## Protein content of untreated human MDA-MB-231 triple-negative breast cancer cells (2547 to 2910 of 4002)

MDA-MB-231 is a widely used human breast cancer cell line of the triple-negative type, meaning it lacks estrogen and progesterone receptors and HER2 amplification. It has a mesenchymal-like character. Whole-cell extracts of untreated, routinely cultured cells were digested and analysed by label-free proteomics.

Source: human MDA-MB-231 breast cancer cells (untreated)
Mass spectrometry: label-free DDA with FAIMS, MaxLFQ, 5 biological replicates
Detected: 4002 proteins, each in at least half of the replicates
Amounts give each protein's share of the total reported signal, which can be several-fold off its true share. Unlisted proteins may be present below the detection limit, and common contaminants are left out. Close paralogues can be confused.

SLC4A7, Sodium bicarbonate cotransporter 3	32 ppm
BICD2, Protein bicaudal D homolog 2	32 ppm
MRPL15, Large ribosomal subunit protein uL15m	32 ppm
GNL1, Guanine nucleotide-binding protein-like 1	32 ppm
POLD3, DNA polymerase delta subunit 3	32 ppm
NUP37, Nucleoporin Nup37	32 ppm
MRPL49, Large ribosomal subunit protein mL49	31 ppm
ARFGAP3, ADP-ribosylation factor GTPase-activating protein 3	31 ppm
IL6ST, Interleukin-6 receptor subunit beta	31 ppm
LUC7L, Putative RNA-binding protein Luc7-like 1	31 ppm
SMYD2, N-lysine methyltransferase SMYD2	31 ppm
UQCC1, Ubiquinol-cytochrome c reductase complex assembly factor 1	31 ppm, seen in 4 of 5
APOBEC3C, DNA dC->dU-editing enzyme APOBEC-3C	31 ppm
YLPM1, YLP motif-containing protein 1	31 ppm
PPP4R3A, Serine/threonine-protein phosphatase 4 regulatory subunit 3A	31 ppm
MSTO1, Protein misato homolog 1	31 ppm
NMT2, Glycylpeptide N-tetradecanoyltransferase 2	31 ppm
ADAM8, Disintegrin and metalloproteinase domain-containing protein 8	31 ppm
WAC, WW domain-containing adapter protein with coiled-coil	31 ppm
ARFGEF2, Brefeldin A-inhibited guanine nucleotide-exchange protein 2	31 ppm
STEAP3, Metalloreductase STEAP3	31 ppm
CEBPZ, CCAAT/enhancer-binding protein zeta	31 ppm
ASPM, Abnormal spindle-like microcephaly-associated protein	31 ppm, seen in 3 of 5
ERGIC3, Endoplasmic reticulum-Golgi intermediate compartment protein 3	31 ppm
BABAM1, BRISC and BRCA1-A complex member 1	31 ppm
TNFAIP2, Tumor necrosis factor alpha-induced protein 2	31 ppm
MAP3K20, Mitogen-activated protein kinase kinase kinase 20	31 ppm, seen in 4 of 5
GSK3A, Glycogen synthase kinase-3 alpha	31 ppm
NUP35, Nucleoporin NUP35	31 ppm, seen in 4 of 5
RHOF, Rho-related GTP-binding protein RhoF	31 ppm
CASP6, Caspase-6	31 ppm
THOC1, THO complex subunit 1	31 ppm
PPM1B, Protein phosphatase 1B	31 ppm
SPRYD4, SPRY domain-containing protein 4	31 ppm
MAK16, Protein MAK16 homolog	31 ppm
TRIP13, Pachytene checkpoint protein 2 homolog	31 ppm
SNX5, Sorting nexin-5	31 ppm
VPS28, Vacuolar protein sorting-associated protein 28 homolog	31 ppm
RABGGTA, Geranylgeranyl transferase type-2 subunit alpha	31 ppm
PNPT1, Polyribonucleotide nucleotidyltransferase 1, mitochondrial	31 ppm
STIM1, Stromal interaction molecule 1	31 ppm
AFDN, Afadin	31 ppm
VPS4A, Vacuolar protein sorting-associated protein 4A	31 ppm, seen in 3 of 5
RRAGA/RRAGB, Ras-related GTP-binding protein A	31 ppm
RBM7, RNA-binding protein 7	31 ppm
EZH2, Histone-lysine N-methyltransferase EZH2	30 ppm
NUDT4, Diphosphoinositol polyphosphate phosphohydrolase 2	30 ppm, seen in 4 of 5
TMEM126A, Transmembrane protein 126A	30 ppm
FHL1, Four and a half LIM domains protein 1	30 ppm
REPS1, RalBP1-associated Eps domain-containing protein 1	30 ppm
CHMP1A, Charged multivesicular body protein 1a	30 ppm, seen in 3 of 5
CRYZ, Quinone oxidoreductase	30 ppm
TBC1D23, TBC1 domain family member 23	30 ppm
TAOK1, Serine/threonine-protein kinase TAO1	30 ppm
MELTF, Melanotransferrin	30 ppm
ZMAT2, Zinc finger matrin-type protein 2	30 ppm, seen in 4 of 5
LPXN, Leupaxin	30 ppm
CHMP2A, Charged multivesicular body protein 2a	30 ppm
NR3C1, Glucocorticoid receptor	30 ppm
MAP2K3, Dual specificity mitogen-activated protein kinase kinase 3	30 ppm
CEP55, Centrosomal protein of 55 kDa	30 ppm
YTHDF3, YTH domain-containing family protein 3	30 ppm
DENND10/DENND10P1, DENN domain-containing protein 10	30 ppm
PALS1, Protein PALS1	30 ppm
SPRY4, Protein sprouty homolog 4	30 ppm
LYPLAL1, Lysophospholipase-like protein 1	30 ppm
NUDCD2, NudC domain-containing protein 2	30 ppm, seen in 4 of 5
PNKP, Bifunctional polynucleotide phosphatase/kinase	30 ppm, seen in 4 of 5
RNF40, E3 ubiquitin-protein ligase BRE1B	30 ppm
YME1L1, ATP-dependent zinc metalloprotease YME1L1	30 ppm
UCKL1, Uridine-cytidine kinase-like 1	30 ppm
ODR4, Protein odr-4 homolog	30 ppm
MTHFD1L, Monofunctional C1-tetrahydrofolate synthase, mitochondrial	30 ppm
NKRF, NF-kappa-B-repressing factor	30 ppm
SPINT2, Kunitz-type protease inhibitor 2	30 ppm
ACSL5, Long-chain-fatty-acid--CoA ligase 5	30 ppm
MRPL17, Large ribosomal subunit protein bL17m	30 ppm
RBFOX2, RNA binding protein fox-1 homolog 2	30 ppm
ELP4, Elongator complex protein 4	30 ppm, seen in 4 of 5
CBFB, Core-binding factor subunit beta	30 ppm
RRM2, Ribonucleoside-diphosphate reductase subunit M2	30 ppm
CRYZL1, Quinone oxidoreductase-like protein 1	30 ppm
ERCC3, General transcription and DNA repair factor IIH helicase/translocase subunit XPB	30 ppm
YARS2, Tyrosine--tRNA ligase, mitochondrial	30 ppm
SCO1, Protein SCO1 homolog, mitochondrial	30 ppm
TMEM11, Transmembrane protein 11, mitochondrial	30 ppm
NUDT9, ADP-ribose pyrophosphatase, mitochondrial	30 ppm
ADO, 2-aminoethanethiol dioxygenase	30 ppm
TNFRSF10B, Tumor necrosis factor receptor superfamily member 10B	30 ppm
ERLEC1, Endoplasmic reticulum lectin 1	30 ppm, seen in 4 of 5
GFUS, GDP-L-fucose synthase	30 ppm
LAS1L, Ribosomal biogenesis protein LAS1L	30 ppm, seen in 4 of 5
KNSTRN, Small kinetochore-associated protein	29 ppm, seen in 4 of 5
UBE4A, Ubiquitin conjugation factor E4 A	29 ppm
SHTN1, Shootin-1	29 ppm
AGRN, Agrin	29 ppm
NT5DC3, 5'-nucleotidase domain-containing protein 3	29 ppm
RMDN1, Regulator of microtubule dynamics protein 1	29 ppm, seen in 4 of 5
ELOVL5, Very long chain fatty acid elongase 5	29 ppm, seen in 4 of 5
FAM98A, Protein FAM98A	29 ppm, seen in 4 of 5
PRRC2B, Protein PRRC2B	29 ppm
PCIF1, mRNA (2'-O-methyladenosine-N(6)-)-methyltransferase	29 ppm, seen in 4 of 5
RBM12B, RNA-binding protein 12B	29 ppm
NOP14, Nucleolar protein 14	29 ppm
ITCH, E3 ubiquitin-protein ligase Itchy homolog	29 ppm
SLC44A2, Choline transporter-like protein 2	29 ppm, seen in 4 of 5
WDR43, WD repeat-containing protein 43	29 ppm
EPM2AIP1, EPM2A-interacting protein 1	29 ppm
SYVN1, E3 ubiquitin-protein ligase synoviolin	29 ppm
ENDOD1, Endonuclease domain-containing 1 protein	29 ppm, seen in 4 of 5
CIT, Citron Rho-interacting kinase	29 ppm
PCID2, PCI domain-containing protein 2	29 ppm
RAB22A, Ras-related protein Rab-22A	29 ppm
AP1G2, AP-1 complex subunit gamma-like 2	29 ppm
MTREX, Exosome RNA helicase MTR4	29 ppm
ME2, NAD-dependent malic enzyme, mitochondrial	29 ppm
PACS1, Phosphofurin acidic cluster sorting protein 1	29 ppm
DDX55, ATP-dependent RNA helicase DDX55	29 ppm
DAP, Death-associated protein 1	29 ppm, seen in 4 of 5
EHBP1, EH domain-binding protein 1	29 ppm
CHERP, Calcium homeostasis endoplasmic reticulum protein	29 ppm
ADNP, Activity-dependent neuroprotector homeobox protein	29 ppm
MRPS7, Small ribosomal subunit protein uS7m	29 ppm
PMM2, Phosphomannomutase 2	29 ppm, seen in 4 of 5
CIP2A, Protein CIP2A	29 ppm
SPIN1, Spindlin-1	29 ppm, seen in 4 of 5
EPS15, Epidermal growth factor receptor substrate 15	29 ppm
NFIC, Nuclear factor 1 C-type	29 ppm, seen in 4 of 5
ALDH6A1, Methylmalonate-semialdehyde/malonate-semialdehyde dehydrogenase [acylating], mitochondrial	29 ppm
CBL, E3 ubiquitin-protein ligase CBL	29 ppm
NFKB2, Nuclear factor NF-kappa-B p100 subunit	29 ppm
CNOT9, CCR4-NOT transcription complex subunit 9	29 ppm
ADAM10, Disintegrin and metalloproteinase domain-containing protein 10	29 ppm
AURKB, Aurora kinase B	29 ppm
RBBP9, Serine hydrolase RBBP9	29 ppm
PXDN, Peroxidasin homolog	29 ppm
CCNK, Cyclin-K	29 ppm, seen in 4 of 5
RAB11FIP5, Rab11 family-interacting protein 5	29 ppm
SELENBP1, Methanethiol oxidase	29 ppm
PLCG1, 1-phosphatidylinositol 4,5-bisphosphate phosphodiesterase gamma-1	29 ppm
OXR1, Oxidation resistance protein 1	29 ppm
SNX4, Sorting nexin-4	29 ppm, seen in 4 of 5
RBM22, Pre-mRNA-splicing factor RBM22	28 ppm
TOE1, Target of EGR1 protein 1	28 ppm
NDUFAF4, NADH dehydrogenase [ubiquinone] 1 alpha subcomplex assembly factor 4	28 ppm, seen in 3 of 5
SLC2A3/SLC2A14, Solute carrier family 2, facilitated glucose transporter member 3	28 ppm
LIMD1, LIM domain-containing protein 1	28 ppm
ZBTB7A, Zinc finger and BTB domain-containing protein 7A	28 ppm, seen in 4 of 5
POP1, Ribonucleases P/MRP protein subunit POP1	28 ppm
USP47, Ubiquitin carboxyl-terminal hydrolase 47	28 ppm
PDZD11, PDZ domain-containing protein 11	28 ppm
WDR6, tRNA (34-2'-O)-methyltransferase regulator WDR6	28 ppm
ABHD10, Palmitoyl-protein thioesterase ABHD10, mitochondrial	28 ppm
TRIP12, E3 ubiquitin-protein ligase TRIP12	28 ppm
PLAU, Urokinase-type plasminogen activator	28 ppm
TAP1, Antigen peptide transporter 1	28 ppm
PEX14, Peroxisomal membrane protein PEX14	28 ppm
HNRNPLL, Heterogeneous nuclear ribonucleoprotein L-like	28 ppm
LTV1, Protein LTV1 homolog	28 ppm
BST2, Bone marrow stromal antigen 2	28 ppm, seen in 3 of 5
MRPS30, Large ribosomal subunit protein mL65	28 ppm, seen in 4 of 5
VIRMA, Protein virilizer homolog	28 ppm
RNASEH2A, Ribonuclease H2 subunit A	28 ppm
ZC3HAV1L, Zinc finger CCCH-type antiviral protein 1-like	28 ppm
LAMTOR3, Ragulator complex protein LAMTOR3	28 ppm
RCOR1/RCOR3, REST corepressor 1	28 ppm
ATG3, Ubiquitin-like-conjugating enzyme ATG3	28 ppm
ZWILCH, Protein zwilch homolog	28 ppm, seen in 4 of 5
OPTN, Optineurin	28 ppm
PPP4R2, Serine/threonine-protein phosphatase 4 regulatory subunit 2	28 ppm
TRIM33, E3 ubiquitin-protein ligase TRIM33	28 ppm
GIT2, ARF GTPase-activating protein GIT2	28 ppm
STK4, Serine/threonine-protein kinase 4	28 ppm
RBM27, RNA-binding protein 27	28 ppm
STX18, Syntaxin-18	28 ppm
ATP6V1H, V-type proton ATPase subunit H	28 ppm
SCYL2, SCY1-like protein 2	28 ppm
SMARCB1, SWI/SNF-related matrix-associated actin-dependent regulator of chromatin subfamily B member 1	28 ppm
ABLIM1, Actin-binding LIM protein 1	28 ppm
TTC4, Tetratricopeptide repeat protein 4	28 ppm, seen in 4 of 5
FNDC3B, Fibronectin type III domain-containing protein 3B	28 ppm
RXRB, Retinoic acid receptor RXR-beta	28 ppm
ECHDC1, Ethylmalonyl-CoA decarboxylase	28 ppm
RABGGTB, Geranylgeranyl transferase type-2 subunit beta	28 ppm
ANKFY1, Rabankyrin-5	28 ppm
WTAP, Pre-mRNA-splicing regulator WTAP	28 ppm
ZC3H15, Zinc finger CCCH domain-containing protein 15	28 ppm
ACADSB, Short/branched chain specific acyl-CoA dehydrogenase, mitochondrial	28 ppm, seen in 4 of 5
PHKA1, Phosphorylase b kinase regulatory subunit alpha, skeletal muscle isoform	28 ppm, seen in 3 of 5
KNTC1, Kinetochore-associated protein 1	28 ppm
RRP1, Ribosomal RNA processing protein 1 homolog A	28 ppm
UFSP2, Ufm1-specific protease 2	28 ppm
NOL7, U3 small nucleolar RNA-associated protein NOL7	28 ppm
HLA-C, HLA class I histocompatibility antigen, C alpha chain	28 ppm
IRF3, Interferon regulatory factor 3	28 ppm
KCTD12, BTB/POZ domain-containing protein KCTD12	28 ppm, seen in 4 of 5
ACOT8, Acyl-coenzyme A thioesterase 8	28 ppm, seen in 4 of 5
IFIT1, Antiviral innate immune response effector IFIT1	28 ppm
APOBEC3B, DNA dC->dU-editing enzyme APOBEC-3B	28 ppm
MTCH1, Mitochondrial carrier homolog 1	28 ppm
LARP7, La-related protein 7	28 ppm
THEM6, Protein THEM6	28 ppm
CDC42EP4, Cdc42 effector protein 4	28 ppm
RIMOC1, RAB7A-interacting MON1-CCZ1 complex subunit 1	28 ppm
DPH5, Diphthine methyl ester synthase	28 ppm
RBBP5, Retinoblastoma-binding protein 5	28 ppm
PTER, N-acetyltaurine hydrolase	27 ppm
TBC1D4, TBC1 domain family member 4	27 ppm
CHMP1B, Charged multivesicular body protein 1b	27 ppm, seen in 3 of 5
GGPS1, Geranylgeranyl pyrophosphate synthase	27 ppm
CYTH3, Cytohesin-3	27 ppm
GFM1, Elongation factor G, mitochondrial	27 ppm, seen in 4 of 5
PRNP, Major prion protein	27 ppm
NISCH, Nischarin	27 ppm
SNAP23, Synaptosomal-associated protein 23	27 ppm
NOC4L, Nucleolar complex protein 4 homolog	27 ppm, seen in 4 of 5
GOLPH3, Golgi phosphoprotein 3	27 ppm
AKR1C3, Aldo-keto reductase family 1 member C3	27 ppm
CSF1, Macrophage colony-stimulating factor 1	27 ppm
DDRGK1, DDRGK domain-containing protein 1	27 ppm
RAF1, RAF proto-oncogene serine/threonine-protein kinase	27 ppm
DHRS7B, Dehydrogenase/reductase SDR family member 7B	27 ppm
ATRX, Transcriptional regulator ATRX	27 ppm
TRAPPC5, Trafficking protein particle complex subunit 5	27 ppm
MCCC2, Methylcrotonoyl-CoA carboxylase beta chain, mitochondrial	27 ppm
RRAGC/RRAGD, Ras-related GTP-binding protein C	27 ppm
LYPLA1, Acyl-protein thioesterase 1	27 ppm
PGP, Glycerol-3-phosphate phosphatase	27 ppm
METTL3, N(6)-adenosine-methyltransferase catalytic subunit METTL3	27 ppm
STAT6, Signal transducer and activator of transcription 6	27 ppm
UCK2, Uridine-cytidine kinase 2	27 ppm
ENPP4, Bis(5'-adenosyl)-triphosphatase ENPP4	27 ppm, seen in 4 of 5
ME1, NADP-dependent malic enzyme	27 ppm
CFAP20, Cilia- and flagella-associated protein 20	27 ppm
CSNK1D, Casein kinase I isoform delta	27 ppm
WDR75, WD repeat-containing protein 75	27 ppm
TM9SF1, Transmembrane 9 superfamily member 1	27 ppm
CPSF2, Cleavage and polyadenylation specificity factor subunit 2	27 ppm
NRM, Nurim	27 ppm
METTL13, eEF1A lysine and N-terminal methyltransferase	27 ppm
DNAJA3, DnaJ homolog subfamily A member 3, mitochondrial	27 ppm
RRP15, RRP15-like protein	27 ppm
RABEP1, Rab GTPase-binding effector protein 1	27 ppm
SKIC8, Superkiller complex protein 8	27 ppm
RBM10, RNA-binding protein 10	27 ppm
TRIM21, E3 ubiquitin-protein ligase TRIM21	27 ppm, seen in 4 of 5
CCDC12, Coiled-coil domain-containing protein 12	27 ppm, seen in 4 of 5
STUB1, E3 ubiquitin-protein ligase CHIP	27 ppm
TGFB2, Transforming growth factor beta-2 proprotein	27 ppm, seen in 4 of 5
DDX52, Probable ATP-dependent RNA helicase DDX52	27 ppm, seen in 4 of 5
PLAUR, Urokinase plasminogen activator surface receptor	27 ppm
ATP13A1, Endoplasmic reticulum transmembrane helix translocase	27 ppm
STK3, Serine/threonine-protein kinase 3	27 ppm
GBP2, Guanylate-binding protein 2	27 ppm, seen in 4 of 5
CRABP2, Cellular retinoic acid-binding protein 2	27 ppm
STAG2, Cohesin subunit SA-2	27 ppm
EFL1, Elongation factor-like GTPase 1	27 ppm
PTGR2, Prostaglandin reductase 2	27 ppm
TRNT1, CCA tRNA nucleotidyltransferase 1, mitochondrial	27 ppm
MGAT2, Alpha-1,6-mannosyl-glycoprotein 2-beta-N-acetylglucosaminyltransferase	26 ppm
STRN4, Striatin-4	26 ppm
RABGAP1, Rab GTPase-activating protein 1	26 ppm
PRKCD, Protein kinase C delta type	26 ppm
NCOR1, Nuclear receptor corepressor 1	26 ppm
ATAD1, Outer mitochondrial transmembrane helix translocase	26 ppm
SETD7, Histone-lysine N-methyltransferase SETD7	26 ppm
TEX264, Testis-expressed protein 264	26 ppm, seen in 4 of 5
UTP18, U3 small nucleolar RNA-associated protein 18 homolog	26 ppm
MYO9B, Unconventional myosin-IXb	26 ppm
TMEM214, Transmembrane protein 214	26 ppm
ACSL1, Long-chain-fatty-acid--CoA ligase 1	26 ppm
SRGAP2B, SLIT-ROBO Rho GTPase-activating protein 2B	26 ppm
TMF1, TATA element modulatory factor	26 ppm
TTI1, TELO2-interacting protein 1 homolog	26 ppm
ATP6AP1, V-type proton ATPase subunit S1	26 ppm
MKRN2, E3 ubiquitin-protein ligase makorin-2	26 ppm
EXOC5, Exocyst complex component 5	26 ppm
GLB1, Beta-galactosidase	26 ppm, seen in 3 of 5
KIF13B, Kinesin-like protein KIF13B	26 ppm
MTPAP, Poly(A) RNA polymerase, mitochondrial	26 ppm, seen in 4 of 5
PLPBP, Pyridoxal phosphate homeostasis protein	26 ppm
SRP19, Signal recognition particle 19 kDa protein	26 ppm
CDK5, Cyclin-dependent kinase 5	26 ppm
NCBP3, Nuclear cap-binding protein subunit 3	26 ppm
ILKAP, Integrin-linked kinase-associated serine/threonine phosphatase 2C	26 ppm
LMF2, Lipase maturation factor 2	26 ppm, seen in 3 of 5
MRPL22, Large ribosomal subunit protein uL22m	26 ppm
MORF4L1, Mortality factor 4-like protein 1	26 ppm
CDC23, Cell division cycle protein 23 homolog	26 ppm
QRICH1, Transcriptional regulator QRICH1	26 ppm
AFAP1L2, Actin filament-associated protein 1-like 2	26 ppm
NEDD1, Protein NEDD1	26 ppm
RANBP9, Ran-binding protein 9	26 ppm
STAMBPL1, AMSH-like protease	26 ppm
SRGAP1, SLIT-ROBO Rho GTPase-activating protein 1	26 ppm, seen in 4 of 5
CCDC43, Coiled-coil domain-containing protein 43	26 ppm
CNOT3, CCR4-NOT transcription complex subunit 3	26 ppm, seen in 4 of 5
PATL1, Protein PAT1 homolog 1	26 ppm
SHMT1, Serine hydroxymethyltransferase, cytosolic	26 ppm
IFI35, Interferon-induced 35 kDa protein	26 ppm
TAP2, Antigen peptide transporter 2	26 ppm, seen in 4 of 5
ARL6IP4, ADP-ribosylation factor-like protein 6-interacting protein 4	26 ppm
DCUN1D5, DCN1-like protein 5	26 ppm, seen in 4 of 5
MRPL18, Large ribosomal subunit protein uL18m	26 ppm
TPBG, Trophoblast glycoprotein	26 ppm
PHC2, Polyhomeotic-like protein 2	26 ppm
ORC3, Origin recognition complex subunit 3	26 ppm, seen in 4 of 5
CAMK2G, Calcium/calmodulin-dependent protein kinase type II subunit gamma	26 ppm
NOM1, Nucleolar MIF4G domain-containing protein 1	26 ppm
MID1, E3 ubiquitin-protein ligase Midline-1	26 ppm
TRAPPC4, Trafficking protein particle complex subunit 4	26 ppm
DPF2, Zinc finger protein ubi-d4	26 ppm
TACC2, Transforming acidic coiled-coil-containing protein 2	26 ppm
GTF3C4, General transcription factor 3C polypeptide 4	26 ppm
SERINC1, Serine incorporator 1	26 ppm, seen in 3 of 5
RIF1, Telomere-associated protein RIF1	25 ppm
SARS2, Serine--tRNA ligase, mitochondrial	25 ppm
SDSL, Serine dehydratase-like	25 ppm
BMI1, Polycomb complex protein BMI-1	25 ppm
APOO, MICOS complex subunit MIC26	25 ppm, seen in 4 of 5
FAM162A, Protein FAM162A	25 ppm
HIP1R, Huntingtin-interacting protein 1-related protein	25 ppm
MAPRE2, Microtubule-associated protein RP/EB family member 2	25 ppm
GLTP, Glycolipid transfer protein	25 ppm, seen in 3 of 5
S100A2, Protein S100-A2	25 ppm, seen in 4 of 5
STX6, Syntaxin-6	25 ppm, seen in 4 of 5
ASPSCR1, Tether containing UBX domain for GLUT4	25 ppm
HEATR1, HEAT repeat-containing protein 1	25 ppm
FADS1, Acyl-CoA (8-3)-desaturase	25 ppm
MTR, Methionine synthase	25 ppm
NEK9, Serine/threonine-protein kinase Nek9	25 ppm
TBXAS1, Thromboxane-A synthase	25 ppm
AKAP8L, A-kinase anchor protein 8-like	25 ppm
EXOC4, Exocyst complex component 4	25 ppm
ERI3, ERI1 exoribonuclease 3	25 ppm, seen in 4 of 5
LRRFIP2, Leucine-rich repeat flightless-interacting protein 2	25 ppm
SRXN1, Sulfiredoxin-1	25 ppm
ERC1, ELKS/Rab6-interacting/CAST family member 1	25 ppm
SH3BP4, SH3 domain-binding protein 4	25 ppm
STX4, Syntaxin-4	25 ppm, seen in 4 of 5
MRPL58, Large ribosomal subunit protein mL62	25 ppm
LCLAT1, Lysocardiolipin acyltransferase 1	25 ppm
MECP2, Methyl-CpG-binding protein 2	25 ppm
NUP210, Nuclear pore membrane glycoprotein 210	25 ppm
LRCH3, DISP complex protein LRCH3	25 ppm
SLC35E1, Solute carrier family 35 member E1	25 ppm
LIMCH1, LIM and calponin homology domains-containing protein 1	25 ppm
SP3, Transcription factor Sp3	25 ppm
JPT2, Jupiter microtubule associated homolog 2	25 ppm
PPFIBP1, Liprin-beta-1	25 ppm
TMX2, Thioredoxin-related transmembrane protein 2	25 ppm
SMARCA2, SWI/SNF-related matrix-associated actin-dependent regulator of chromatin subfamily A member 2	25 ppm, seen in 4 of 5
NOL11, Nucleolar protein 11	25 ppm
TDP2, Tyrosyl-DNA phosphodiesterase 2	25 ppm, seen in 4 of 5
CMSS1, Protein CMSS1	25 ppm, seen in 4 of 5
CCDC22, Coiled-coil domain-containing protein 22	25 ppm
CLASP2, CLIP-associating protein 2	25 ppm
LARS2, Leucine--tRNA ligase, mitochondrial	25 ppm
OARD1, ADP-ribose glycohydrolase OARD1	25 ppm
ITPRID2, Protein ITPRID2	25 ppm
PRIM2, DNA primase large subunit	25 ppm
THOC5, THO complex subunit 5	25 ppm
NUF2, Kinetochore protein Nuf2	25 ppm, seen in 4 of 5
FAM114A2, Protein FAM114A2	25 ppm